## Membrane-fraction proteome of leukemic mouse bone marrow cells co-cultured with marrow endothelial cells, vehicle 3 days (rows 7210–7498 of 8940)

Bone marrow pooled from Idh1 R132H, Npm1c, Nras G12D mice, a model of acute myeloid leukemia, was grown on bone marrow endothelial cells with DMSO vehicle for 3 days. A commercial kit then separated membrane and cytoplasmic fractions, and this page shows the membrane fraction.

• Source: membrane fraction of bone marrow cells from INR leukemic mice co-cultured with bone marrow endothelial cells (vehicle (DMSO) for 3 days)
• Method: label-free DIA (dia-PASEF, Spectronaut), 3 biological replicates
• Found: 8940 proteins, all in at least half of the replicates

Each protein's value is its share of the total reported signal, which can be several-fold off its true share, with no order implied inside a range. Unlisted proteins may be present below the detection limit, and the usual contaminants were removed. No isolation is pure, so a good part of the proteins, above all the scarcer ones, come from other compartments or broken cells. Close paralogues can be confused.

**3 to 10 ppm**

| Symbol | Protein name | Usual location |
| --- | --- | --- |
| Accs | 1-aminocyclopropane-1-carboxylate synthase-like protein 1 |  |
| Adcy6 | Adenylate cyclase type 6 | cell membrane and cell projection |
| Adrb2 | Beta-2 adrenergic receptor | cell membrane and early endosome |
| Afap1 | Actin filament-associated protein 1 | cytoplasm and cytoskeleton |
| Aggf1 | Angiogenic factor with G patch and FHA domains 1 | cytoplasm and secreted |
| Ahdc1 | Transcription factor Gibbin | nucleus and chromosome |
| Akap7 | A-kinase anchor protein 7 isoform gamma | nucleus and cytoplasm |
| Akap8l | A-kinase anchor protein 8-like | nucleus and pml body |
| Aldh5a1 | Succinate-semialdehyde dehydrogenase, mitochondrial | mitochondrion |
| Alkbh4 | Alpha-ketoglutarate-dependent dioxygenase alkB homolog 4 | cytoplasm and nucleus |
| Alkbh8 | tRNA (carboxymethyluridine(34)-5-O)-methyltransferase ALKBH8 | cytoplasm and nucleus |
| Amot | Angiomotin | cell junction and tight junction |
| Angpt1 | Angiopoietin-1 | secreted |
| Ankrd10 | Ankyrin repeat domain-containing protein 10 |  |
| Ankrd39 | Ankyrin repeat domain-containing protein 39 |  |
| Ankrd40 | Ankyrin repeat domain-containing protein 40 |  |
| Aptx | Aprataxin | nucleus and nucleoplasm |
| Aqp11 | Aquaporin-11 | endoplasmic reticulum and cytoplasmic vesicle membrane |
| Arl15 | ADP-ribosylation factor-like protein 15 |  |
| Armcx1 | Armadillo repeat-containing X-linked protein 1 | mitochondrion |
| Asnsd1 | Asparagine synthetase domain-containing protein 1 |  |
| Atxn1 | Ataxin-1 | cytoplasm and nucleus |
| Bach1 | Transcription regulator protein BACH1 | nucleus |
| Bcl2l2 | Bcl-2-like protein 2 | mitochondrion |
| Bicd1 | Protein bicaudal D homolog 1 | Golgi |
| Bpgm | Bisphosphoglycerate mutase |  |
| Bpifc | BPI fold-containing family C protein | secreted |
| Btbd9 | BTB/POZ domain-containing protein 9 |  |
| Btla | B- and T-lymphocyte attenuator | cell membrane |
| Calhm6 | Calcium homeostasis modulator protein 6 | cell membrane |
| Caskin2 | Caskin-2 | cytoplasm |
| Ccdc85b | Coiled-coil domain-containing protein 85B | nucleus and cytoplasm |
| Ccnd2 | G1/S-specific cyclin-D2 | nucleus and cytoplasm |
| Ccnq | Cyclin-Q |  |
| Ccp110 | Centriolar coiled-coil protein of 110 kDa | cytoplasm and cytoskeleton |
| Ccser2 | Serine-rich coiled-coil domain-containing protein 2 | cytoplasm and cytoskeleton |
| Cd40 | Tumor necrosis factor receptor superfamily member 5 | cell membrane and secreted |
| Cd5 | T-cell surface glycoprotein CD5 | cell membrane |
| Cdc20 | Cell division cycle protein 20 homolog | cytoplasm and cytoskeleton |
| Cdip1 | Cell death-inducing p53-target protein 1 | late endosome membrane and lysosome |
| Cdyl2 | Chromodomain Y-like protein 2 | nucleus |
| Cenpo | Centromere protein O | nucleus and chromosome |
| Cep20 | Centrosomal protein 20 | cytoplasm and cytoskeleton |
| Cep85 | Centrosomal protein of 85 kDa | cytoplasm and cytoskeleton |
| Ces2c | Acylcarnitine hydrolase | microsome and endoplasmic reticulum |
| Chd9 | Chromodomain-helicase-DNA-binding protein 9 | cytoplasm and nucleus |
| Churc1 | Protein Churchill |  |
| Col5a1 | Collagen alpha-1(V) chain | secreted and extracellular space |
| Coq2 | 4-hydroxybenzoate polyprenyltransferase, mitochondrial | mitochondrion |
| Cox4i2 | Cytochrome c oxidase subunit 4 isoform 2, mitochondrial | mitochondrion |
| Crtc1 | CREB-regulated transcription coactivator 1 | cytoplasm and nucleus |
| Cryab | Alpha-crystallin B chain | cytoplasm and cytosol |
| Cstf2t | Cleavage stimulation factor subunit 2 tau variant | nucleus |
| Cttnbp2nl | CTTNBP2 N-terminal-like protein | cell projection and lamellipodium |
| Cyth2 | Cytohesin-2 | cell membrane and cytoplasm |
| D3Ertd751e | UPF0462 protein C4orf33 homolog |  |
| Dap | Death-associated protein 1 |  |
| Ddx52 | Probable ATP-dependent RNA helicase DDX52 | nucleus and nucleolus |
| Depdc1b | DEP domain-containing protein 1B |  |
| Dgcr6 | Protein DGCR6 |  |
| Dhx32 | Putative pre-mRNA-splicing factor ATP-dependent RNA helicase DHX32 | nucleus and mitochondrion |
| Dhx33 | ATP-dependent RNA helicase DHX33 | nucleus and nucleolus |
| Dolk | Dolichol kinase | endoplasmic reticulum |
| Dpy30 | Protein dpy-30 homolog | nucleus and Golgi |
| Dtx2 | Probable E3 ubiquitin-protein ligase DTX2 | cytoplasm and nucleus |
| Dusp11 | RNA/RNP complex-1-interacting phosphatase | nucleus |
| Edrf1 | Erythroid differentiation-related factor 1 | nucleus |
| Eeig2 | EEIG family member 2 |  |
| Enkd1 | Enkurin domain-containing protein 1 | cytoplasm and cytoskeleton |
| Eps8 | Epidermal growth factor receptor kinase substrate 8 | cytoplasm and cell cortex |
| Eps8l1 | Epidermal growth factor receptor kinase substrate 8-like protein 1 | cytoplasm |
| Fam120b | Constitutive coactivator of peroxisome proliferator-activated receptor gamma | nucleus |
| Fam133b | Protein FAM133B |  |
| Fam151b | Protein FAM151B |  |
| Fancg | Fanconi anemia group G protein homolog | nucleus |
| Fbh1 | F-box DNA helicase 1 | nucleus and chromosome |
| Fbxo11 | F-box only protein 11 | nucleus and chromosome |
| Fbxo28 | F-box only protein 28 | chromosome and centromere |
| Fbxo30 | F-box only protein 30 |  |
| Fgd2 | FYVE, RhoGEF and PH domain-containing protein 2 | cytoplasm and nucleus |
| Fhl3 | Four and a half LIM domains protein 3 | nucleus and cytoplasm |
| Fkbpl | FK506-binding protein-like |  |
| Galnt18 | Polypeptide N-acetylgalactosaminyltransferase 18 | Golgi |
| Gas2l1 | GAS2-like protein 1 | cytoplasm and cytoskeleton |
| Gch1 | GTP cyclohydrolase 1 | cytoplasm and nucleus |
| Gcnt4 | Beta-1,3-galactosyl-O-glycosyl-glycoprotein beta-1,6-N-acetylglucosaminyltransferase 4 | Golgi |
| Gdpgp1 | GDP-D-glucose phosphorylase 1 | cytoplasm |
| Gen1 | Flap endonuclease GEN homolog 1 | nucleus |
| Ggt5 | Glutathione hydrolase 5 proenzyme | membrane |
| Gja1 | Gap junction alpha-1 protein | cell membrane and cell junction |
| Glyctk | Glycerate kinase | cytoplasm |
| Gnb4 | Guanine nucleotide-binding protein subunit beta-4 |  |
| Gpatch1 | G patch domain-containing protein 1 |  |
| Gpatch4 | G patch domain-containing protein 4 |  |
| Gphn | Gephyrin | postsynaptic cell membrane and cell membrane |
| Gpsm3 | G-protein-signaling modulator 3 | cytoplasm |
| Gpx8 | Probable glutathione peroxidase 8 | membrane |
| Grb10 | Growth factor receptor-bound protein 10 | cytoplasm |
| Grk5 | G protein-coupled receptor kinase 5 | cytoplasm and nucleus |
| Gsap | Gamma-secretase-activating protein | Golgi |
| Gstcd | Glutathione S-transferase C-terminal domain-containing protein | cytoplasm |
| Gtf3c6 | General transcription factor 3C polypeptide 6 | nucleus |
| Gzf1 | GDNF-inducible zinc finger protein 1 | nucleus and cytoplasm |
| Herpud2 | Homocysteine-responsive endoplasmic reticulum-resident ubiquitin-like domain member 2 protein | membrane |
| Hgf | Hepatocyte growth factor |  |
| Hilpda | Hypoxia-inducible lipid droplet-associated protein | lipid droplet and secreted |
| Hlcs | Biotin--protein ligase | cytoplasm and mitochondrion |
| Hnrnpdl | Heterogeneous nuclear ribonucleoprotein D-like | nucleus and cytoplasm |
| Hpdl | 4-hydroxyphenylpyruvate dioxygenase-like protein | mitochondrion |
| Hsd11b1 | 11-beta-hydroxysteroid dehydrogenase 1 | endoplasmic reticulum |
| Ibtk | Inhibitor of Bruton tyrosine kinase | cytoplasm and membrane |
| Idnk | Probable gluconokinase |  |
| Ifit3 | Interferon-induced protein with tetratricopeptide repeats 3 | cytoplasm and mitochondrion |
| Ift80 | Intraflagellar transport protein 80 homolog | cytoplasm and cytoskeleton |
| Ikbke | Inhibitor of nuclear factor kappa-B kinase subunit epsilon | cytoplasm and nucleus |
| Itga2 | Integrin alpha-2 | membrane |
| Itih5 | Inter-alpha-trypsin inhibitor heavy chain H5 | secreted |
| Jade3 | Protein Jade-3 |  |
| Jag2 | Protein jagged-2 | membrane |
| Jakmip1 | Janus kinase and microtubule-interacting protein 1 | cytoplasm and cytoskeleton |
| Jarid2 | Protein Jumonji | nucleus |
| Josd2 | Josephin-2 | cytoplasm and cytosol |
| Kat6b | Histone acetyltransferase KAT6B | nucleus |
| Kbtbd2 | Kelch repeat and BTB domain-containing protein 2 |  |
| Kbtbd4 | Kelch repeat and BTB domain-containing protein 4 |  |
| Kctd20 | BTB/POZ domain-containing protein KCTD20 | cytoplasm |
| Kctd3 | BTB/POZ domain-containing protein KCTD3 | cell membrane |
| Kdm5a | Lysine-specific demethylase 5A | nucleus and nucleolus |
| Kif1c | Kinesin-like protein KIF1C | cytoplasm and cytoskeleton |
| Kif3b | Kinesin-like protein KIF3B | cytoplasm and cytoskeleton |
| Kifap3 | Kinesin-associated protein 3 |  |
| Klhdc2 | Kelch domain-containing protein 2 | nucleus |
| Klhdc3 | Kelch domain-containing protein 3 | cytoplasm |
| Klhl11 | Kelch-like protein 11 |  |
| Klhl2 | Kelch-like protein 2 | cytoplasm and cytoskeleton |
| L3mbtl2 | Lethal(3)malignant brain tumor-like protein 2 | nucleus |
| Lair1 | Leukocyte-associated immunoglobulin-like receptor 1 | cell membrane |
| Leprot | Leptin receptor gene-related protein | Golgi and endosome membrane |
| Limk1 | LIM domain kinase 1 | cytoplasm and nucleus |
| Ly9 | T-lymphocyte surface antigen Ly-9 | membrane and cell membrane |
| Map6 | Microtubule-associated protein 6 | cytoplasm and cytoskeleton |
| Mapk8 | Mitogen-activated protein kinase 8 | cytoplasm and nucleus |
| Mapkap1 | Target of rapamycin complex 2 subunit MAPKAP1 | cell membrane and endoplasmic reticulum |
| Mapkapk5 | MAP kinase-activated protein kinase 5 | cytoplasm and nucleus |
| Marchf8 | E3 ubiquitin-protein ligase MARCHF8 | Golgi and endoplasmic reticulum |
| Mastl | Serine/threonine-protein kinase greatwall | cytoplasm and cytoskeleton |
| Med7 | Mediator of RNA polymerase II transcription subunit 7 | nucleus |
| Mef2a | Myocyte-specific enhancer factor 2A | nucleus |
| Mier2 | Mesoderm induction early response protein 2 | nucleus |
| Miga2 | Mitoguardin 2 | mitochondrion |
| Mrpl32 | Large ribosomal subunit protein bL32m | mitochondrion |
| Mrpl57 | Large ribosomal subunit protein mL63 | mitochondrion |
| Mt1 | Metallothionein-1 |  |
| Mtnap1 | Mitochondrial nucleoid-associated protein 1 | mitochondrion |
| Myc | Myc proto-oncogene protein | nucleus and nucleoplasm |
| Naip5 | Baculoviral IAP repeat-containing protein 1e |  |
| Naip7 | Baculoviral IAP repeat-containing protein 1g |  |
| Ncoa7 | Nuclear receptor coactivator 7 | nucleus |
| Ndfip2 | NEDD4 family-interacting protein 2 | endosome membrane and Golgi |
| Nfatc3 | Nuclear factor of activated T-cells, cytoplasmic 3 | cytoplasm and nucleus |
| Nfia | Nuclear factor 1 A-type | nucleus |
| Nfib | Nuclear factor 1 B-type | nucleus |
| Nhsl2 | NHS-like protein 2 |  |
| Nipal3 | NIPA-like protein 3 | membrane |
| Nkx2-3 | Homeobox protein Nkx-2.3 | nucleus |
| Nlgn2 | Neuroligin-2 | cell membrane and postsynaptic cell membrane |
| Nlgn4l | Neuroligin 4-like | cell membrane and postsynaptic cell membrane |
| Nrbf2 | Nuclear receptor-binding factor 2 | nucleus and cytoplasm |
| Nrip1 | Nuclear receptor-interacting protein 1 | nucleus |
| Nsrp1 | Nuclear speckle splicing regulatory protein 1 | nucleus |
| Nthl1 | Endonuclease III-like protein 1 | nucleus and mitochondrion |
| Nxpe4 | NXPE family member 4 | secreted |
| Optn | Optineurin | cytoplasm and perinuclear region |
| Orc2 | Origin recognition complex subunit 2 | nucleus |
| P01896 | H-2 class I histocompatibility antigen, alpha chain | cell membrane |
| Pacs2 | Phosphofurin acidic cluster sorting protein 2 | endoplasmic reticulum and mitochondrion |
| Paqr4 | Progestin and adipoQ receptor family member 4 | Golgi |
| Parp8 | Protein mono-ADP-ribosyltransferase PARP8 |  |
| Pcbp4 | Poly(rC)-binding protein 4 | cytoplasm |
| Pcdha4/Pcdhga4 | Protocadherin alpha-4 | cell membrane |
| Pcnx1 | Pecanex-like protein 1 | membrane |
| Pcp4l1 | Purkinje cell protein 4-like protein 1 |  |
| Pdpn | Podoplanin | membrane and cell projection |
| Pepd | Xaa-Pro dipeptidase |  |
| Pfkfb2 | 6-phosphofructo-2-kinase/fructose-2,6-bisphosphatase 2 |  |
| Phf14 | PHD finger protein 14 | nucleus and chromosome |
| Phka1 | Phosphorylase b kinase regulatory subunit alpha, skeletal muscle isoform | cell membrane |
| Phtf1 | Protein PHTF1 | endoplasmic reticulum and Golgi |
| Pigv | GPI alpha-1,6-mannosyltransferase 2 | endoplasmic reticulum |
| Pinx1 | PIN2/TERF1-interacting telomerase inhibitor 1 | nucleus and nucleolus |
| Polr2i | DNA-directed RNA polymerase II subunit RPB9 | nucleus and nucleolus |
| Polr3d | DNA-directed RNA polymerase III subunit RPC4 | nucleus |
| Pomp | Proteasome maturation protein | cytoplasm and cytosol |
| Prmt9 | Protein arginine N-methyltransferase 9 | cytoplasm |
| Prr12 | Proline-rich protein 12 | nucleus and postsynaptic density |
| Prrc2b | Protein PRRC2B |  |
| Ptms | Parathymosin |  |
| Pyroxd1 | Pyridine nucleotide-disulfide oxidoreductase domain-containing protein 1 | nucleus and cytoplasm |
| Q3U6N9 | UPF0488 protein C8orf33 homolog |  |
| Q8R3Y5 | Uncharacterized protein C19orf47 homolog |  |
| Q91WD4 | UPF0415 protein C7orf25 homolog |  |
| Q9D7E4 | UPF0449 protein C19orf25 homolog |  |
| R3hdm4 | R3H domain-containing protein 4 | nucleus |
| Rabep1 | Rab GTPase-binding effector protein 1 | cytoplasm and early endosome |
| Rad51 | DNA repair protein RAD51 homolog 1 | nucleus and cytoplasm |
| Rbl2 | Retinoblastoma-like protein 2 | nucleus |
| Rbm45 | RNA-binding protein 45 | cytoplasm and nucleus |
| Reep2 | Receptor expression-enhancing protein 2 | membrane |
| Ren1 | Renin-1 | secreted and membrane |
| Rex1bd | Required for excision 1-B domain-containing protein |  |
| Rnf150 | RING finger protein 150 | membrane |
| Rnf216 | E3 ubiquitin-protein ligase RNF216 | cytoplasm and cytoplasmic vesicle |
| Rnf41 | E3 ubiquitin-protein ligase NRDP1 |  |
| RO60 | RNA-binding protein Ro60 | cytoplasm |
| Rpusd3 | Mitochondrial mRNA pseudouridine synthase Rpusd3 | mitochondrion |
| Rrm2b | Ribonucleoside-diphosphate reductase subunit M2 B | cytoplasm and nucleus |
| Rubcn | Run domain Beclin-1-interacting and cysteine-rich domain-containing protein | late endosome and lysosome |
| Rxylt1 | Ribitol-5-phosphate xylosyltransferase 1 | Golgi |
| Scn5a | Sodium channel protein type 5 subunit alpha | cell membrane and cytoplasm |
| Serpine1 | Plasminogen activator inhibitor 1 | secreted |
| Sesn2 | Sestrin-2 | cytoplasm |
| Sestd1 | SEC14 domain and spectrin repeat-containing protein 1 |  |
| Sgsm3 | Small G protein signaling modulator 3 | cytoplasm |
| Sh3bp4 | SH3 domain-binding protein 4 | membrane and clathrin-coated pit |
| Siglec10 | Sialic acid-binding Ig-like lectin 10 | cell membrane |
| Sirt1 | NAD-dependent protein deacetylase sirtuin-1 | nucleus and pml body |
| Sirt7 | NAD-dependent protein deacetylase sirtuin-7 | nucleus and nucleolus |
| Slc11a1 | Natural resistance-associated macrophage protein 1 | late endosome membrane and lysosome |
| Slc22a5 | Organic cation/carnitine transporter 2 | apical cell membrane and basal cell membrane |
| Slc35b1 | Solute carrier family 35 member B1 | endoplasmic reticulum |
| Slc35f1 | Solute carrier family 35 member F1 | cytoplasmic vesicle and secretory vesicle |
| Slx4ip | Protein SLX4IP |  |
| Smim19 | Small integral membrane protein 19 | membrane |
| Smug1 | Single-strand selective monofunctional uracil DNA glycosylase | nucleus |
| Smurf1 | E3 ubiquitin-protein ligase SMURF1 | cytoplasm and cell membrane |
| Snx18 | Sorting nexin-18 | endomembrane system and endosome membrane |
| Snx33 | Sorting nexin-33 | cytoplasm and cytosol |
| Socs6 | Suppressor of cytokine signaling 6 |  |
| Sos2 | Son of sevenless homolog 2 |  |
| Spns2 | Sphingosine-1-phosphate transporter SPNS2 | cell membrane and endosome membrane |
| Spred2 | Sprouty-related, EVH1 domain-containing protein 2 | cell membrane and cytoplasmic vesicle |
| Stambpl1 | AMSH-like protease |  |
| Stil | SCL-interrupting locus protein homolog | cytoplasm and cytosol |
| Surf2 | Surfeit locus protein 2 |  |
| Syap1 | Synapse-associated protein 1 | cytoplasm and perinuclear region |
| Szt2 | KICSTOR complex protein SZT2 | lysosome and peroxisome |
| Tab3 | TGF-beta-activated kinase 1 and MAP3K7-binding protein 3 |  |
| Taf1 | Transcription initiation factor TFIID subunit 1 | nucleus |
| Taf1b | TATA box-binding protein-associated factor RNA polymerase I subunit B | nucleus and nucleolus |
| Taf6 | Transcription initiation factor TFIID subunit 6 | nucleus |
| Tars3 | Threonine--tRNA ligase 2, cytoplasmic | cytoplasm and nucleus |
| Tctn1 | Tectonic-1 | cytoplasm and cytoskeleton |
| Timp2 | Metalloproteinase inhibitor 2 | secreted |
| Tle6 | Transducin-like enhancer protein 6 | cytoplasm and nucleus |
| Tmem101 | Transmembrane protein 101 | membrane |
| Tmem88 | Transmembrane protein 88 | cell membrane |
| Tnfaip3 | Tumor necrosis factor alpha-induced protein 3 | cytoplasm and nucleus |
| Topors | E3 ubiquitin-protein ligase Topors | nucleus and pml body |
| Tox4 | TOX high mobility group box family member 4 | nucleus and chromosome |
| Triap1 | TP53-regulated inhibitor of apoptosis 1 | mitochondrion |
| Trim30a | Tripartite motif-containing protein 30A | cytoplasm and nucleus |
| Trim65 | E3 ubiquitin-protein ligase TRIM65 | cytoplasm |
| Trio | Triple functional domain protein | cytoplasm and cell projection |
| Trmo | tRNA (adenine(37)-N6)-methyltransferase |  |
| Trpm2 | Transient receptor potential cation channel subfamily M member 2 | cell membrane and perikaryon |
| Trub1 | Pseudouridylate synthase TRUB1 | nucleus and cytoplasm |
| Ttc19 | Tetratricopeptide repeat protein 19, mitochondrial | mitochondrion |
| Tube1 | Tubulin epsilon chain | cytoplasm and cytoskeleton |
| Tubgcp5 | Gamma-tubulin complex component 5 | cytoplasm and cytoskeleton |
| Tyw3 | tRNA wybutosine-synthesizing protein 3 homolog |  |
| Uros | Uroporphyrinogen-III synthase | cytoplasm and cytosol |
| Usp11 | Ubiquitin carboxyl-terminal hydrolase 11 | nucleus and cytoplasm |
| Vcan | Versican core protein | secreted and extracellular space |
| Vcpkmt | Protein N-lysine methyltransferase METTL21D | cytoplasm |
| Wbp1l | WW domain binding protein 1-like | membrane |
| Wdr20 | WD repeat-containing protein 20 | cytoplasm and nucleus |
| Wdr62 | WD repeat-containing protein 62 | nucleus and cytoplasm |
| Whr1 | Winged helix repair factor 1 | nucleus |
| Zbed4 | Zinc finger BED domain-containing protein 4 | cytoplasm and nucleus |
| Zc3h10 | Zinc finger CCCH domain-containing protein 10 | nucleus |
| Zc3h12a | Endoribonuclease ZC3H12A | nucleus and cytoplasm |
| Zfand3 | AN1-type zinc finger protein 3 |  |
| Zfp36l2 | mRNA decay activator protein ZFP36L2 | nucleus and cytoplasm |
| Zfpm1 | Zinc finger protein ZFPM1 | nucleus |
| Zfyve16 | Zinc finger FYVE domain-containing protein 16 | cytoplasm and early endosome membrane |
| Zhx2 | Zinc fingers and homeoboxes protein 2 | nucleus |
| Znf143 | Zinc finger protein 143 | nucleus |
| Znf219 | Zinc finger protein 219 | nucleus |
| Znhit2 | Zinc finger HIT domain-containing protein 2 |  |